== Neurospora crassa ran, GTP-binding nuclear protein GSP1/Ran ==

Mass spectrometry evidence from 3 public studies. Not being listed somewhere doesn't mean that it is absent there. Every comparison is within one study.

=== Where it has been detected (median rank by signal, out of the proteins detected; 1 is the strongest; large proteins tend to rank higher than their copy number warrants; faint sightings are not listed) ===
- cultured cells | #320 of 3200 (2 studies, 310 to 330)
- conidia | #490 of 3600 (1 study)
- mycelium | #580 of 3600 (1 study)